Polar metabolites of extraocular muscle from aged wild-type mice

The extraocular muscles that move the eye and eyelid (recti, obliques, retractor bulbi and levator palpebrae) were dissected together from aged male wild-type mice and snap frozen. Polar metabolites were extracted in cold acetonitrile–methanol–water, passed through a phospholipid-removal plate, and measured by targeted hydrophilic-interaction LC-MS. These animals served as littermate controls for the Deletor mouse, a model of mitochondrial myopathy, a disease in which extraocular muscles are affected first.

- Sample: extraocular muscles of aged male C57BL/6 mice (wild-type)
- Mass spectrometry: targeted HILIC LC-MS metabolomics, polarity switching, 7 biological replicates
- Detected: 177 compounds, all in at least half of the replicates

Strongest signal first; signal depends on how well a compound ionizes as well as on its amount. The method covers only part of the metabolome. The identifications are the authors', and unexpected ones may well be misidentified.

| metabolite | seen in |
| --- | --- |
| Creatine | 7/7 |
| Carnitine | 7/7 |
| Acetylcarnitine | 7/7 |
| Lactic acid | 7/7 |
| Palmitic acid | 7/7 |
| Stearic acid | 7/7 |
| Betaine | 7/7 |
| Taurine | 7/7 |
| Adenosine | 7/7 |
| Glycolic acid | 7/7 |
| Hypoxanthine | 7/7 |
| Proline | 7/7 |
| Creatinine | 7/7 |
| Inosine | 7/7 |
| Anserine | 7/7 |
| Glutamine | 7/7 |
| Malic acid | 7/7 |
| Valine | 7/7 |
| Myristic acid | 7/7 |
| Pantothenic acid | 7/7 |
| Leucine | 7/7 |
| Alanine | 7/7 |
| N-Acetylaspartic acid | 7/7 |
| Trigonelline | 7/7 |
| Phosphocholine | 7/7 |
| IMP | 7/7 |
| Glutamic acid | 7/7 |
| Heptadecanoic acid | 7/7 |
| GABA | 7/7 |
| Isoleucine | 7/7 |
| Arginine | 7/7 |
| Citrulline | 7/7 |
| Methionine | 7/7 |
| Tyrosine | 7/7 |
| Threonine | 7/7 |
| Pyroglutamic acid | 7/7 |
| Carnosine | 7/7 |
| AMP | 7/7 |
| Succinic acid | 7/7 |
| Glycerol 3-phosphate | 7/7 |
| Xanthine | 7/7 |
| Glutathione | 7/7 |
| Deoxycarnitine | 7/7 |
| Tryptophan | 7/7 |
| Linoleic acid | 7/7 |
| Lysine | 7/7 |
| Aspartic acid | 7/7 |
| Arachidic acid | 7/7 |
| myo-Inositol | 7/7 |
| Uric acid | 7/7 |
| Citramalic acid | 7/7 |
| Oleic acid | 7/7 |
| Cytidine | 7/7 |
| Glycine | 7/7 |
| Phenylalanine | 7/7 |
| Serine | 7/7 |
| Fumaric acid | 7/7 |
| Cysteic acid | 7/7 |
| Pyruvic acid | 7/7 |
| Nonanoic acid | 7/7 |
| 4-Guanidinobutanoic acid | 7/7 |
| Guanidinoacetic acid | 7/7 |
| CDP-choline | 7/7 |
| Glucose 6-phosphate | 7/7 |
| Palmitoleic acid | 7/7 |
| ADP-ribose | 7/7 |
| Uridine | 7/7 |
| Acetic acid | 7/7 |
| Glucose 1-phosphate or Fructose 6-phosphate | 7/7 |
| Guanosine | 7/7 |
| Uracil | 7/7 |
| S-Adenosylhomocysteine | 7/7 |
| 2-Hydroxybutyric acid | 7/7 |
| Docosahexaenoic acid | 7/7 |
| Dihydroxyacetone phosphate | 7/7 |
| Asparagine | 7/7 |
| Phosphoethanolamine | 7/7 |
| Hexanoic acid | 7/7 |
| Octanoic acid | 7/7 |
| Lauric acid | 7/7 |
| Malonic acid | 7/7 |
| Maltose | 7/7 |
| CAR 12:0 | 7/7 |
| Gluconic acid | 6/7 |
| S-Adenosylmethionine | 7/7 |
| Creatine phosphate | 7/7 |
| Ornithine | 7/7 |
| Indoxyl sulfate | 7/7 |
| 3-(4-Hydroxyphenyl)lactic acid | 7/7 |
| 3-Hydroxy-3-methylglutaric acid | 7/7 |
| UMP | 7/7 |
| Hypotaurine | 7/7 |
| gamma-Linolenic acid | 7/7 |
| 2-Aminoadipic acid | 7/7 |
| Glutaric acid | 7/7 |
| cAMP | 7/7 |
| NAD+ | 7/7 |
| Allantoin | 7/7 |
| UDP-N-acetylgalactosamine or UDP-N-acetylglucosamine | 7/7 |
| GMP | 7/7 |
| N6,N6,N6-Trimethyllysine | 7/7 |
| Heptanoic acid | 7/7 |
| 5-Valerolactone | 7/7 |
| N-Acetylserine | 7/7 |
| Mannose 6-phosphate | 7/7 |
| Glutathione disulfide | 7/7 |
| N-Acetylneuraminic acid | 7/7 |
| Galactitol | 7/7 |
| cis-Aconitic acid | 7/7 |
| Coenzyme A | 7/7 |
| Palmitoylethanolamide | 7/7 |
| 3-Hydroxybutyric acid | 7/7 |
| Glycerol 2-phosphate | 7/7 |
| Hippuric acid | 7/7 |
| Decanoic acid | 7/7 |
| 3-Ureidopropionic acid | 7/7 |
| Glucose | 7/7 |
| Sarcosine | 6/7 |
| Hydroxyproline | 7/7 |
| ADP | 5/7 |
| Glyceric acid | 6/7 |
| 5'-Methylthioadenosine | 7/7 |
| Methylmalonic acid | 7/7 |
| Suberic acid | 7/7 |
| CMP | 7/7 |
| 2-Oxoglutaric acid | 7/7 |
| Nicotinic acid | 7/7 |
| 2-Methylglutaric acid | 7/7 |
| Butyric acid | 7/7 |
| Oleoylethanolamide | 7/7 |
| O-Succinylhomoserine | 7/7 |
| Imidazoleacetic acid | 6/7 |
| 5-Methylcytosine | 7/7 |
| FAD | 7/7 |
| Ophthalmic acid | 7/7 |
| Orotic acid | 7/7 |
| NADH | 7/7 |
| Erucic acid | 4/7 |
| Pyridoxal | 7/7 |
| Kynurenine | 7/7 |
| Glyoxylic acid | 7/7 |
| Argininosuccinic acid | 7/7 |
| N-Acetylmethionine | 7/7 |
| Purine | 7/7 |
| N-Acetylcysteine | 7/7 |
| MG 14:0 | 7/7 |
| UDP-glucose | 7/7 |
| Cholic acid | 7/7 |
| NMN | 7/7 |
| dAMP | 7/7 |
| Mannitol or Sorbitol | 7/7 |
| Dihydrouracil | 7/7 |
| Adenylosuccinic acid | 7/7 |
| Cystine | 7/7 |
| Thymidine | 7/7 |
| 3-(2-Hydroxyphenyl)propanoic acid | 7/7 |
| Guanine | 7/7 |
| N-Amidinoaspartic acid | 7/7 |
| N-Acetylphenylalanine | 6/7 |
| Phenylacetylglutamine | 7/7 |
| Riboflavin | 7/7 |
| Thiamine monophosphate | 7/7 |
| Cystathionine | 7/7 |
| 3-Methylhistamine | 7/7 |
| Homocysteine | 7/7 |
| Glucuronic acid | 6/7 |
| 4-Pyridoxic acid | 6/7 |
| 3-Methyladenine | 6/7 |
| 2,6-Dihydroxypyridine | 5/7 |
| Deoxyuridine | 7/7 |
| GDP-glucose | 6/7 |
| Glucosamine 6-phosphate | 4/7 |
| dATP | 5/7 |
| Phosphoenolpyruvic acid | 4/7 |
| Phenylpyruvic acid | 4/7 |
| Thymidine monophosphate | 5/7 |
| NADP+ | 5/7 |

Creatine leads the list, followed by carnitine and acetylcarnitine, which fits the high oxidative, fatty-acid-burning character of eye muscles. The histidine dipeptides anserine and carnosine rank lower here than is typical of large limb muscle. Creatine phosphate ranks low, likely because it is labile during extraction.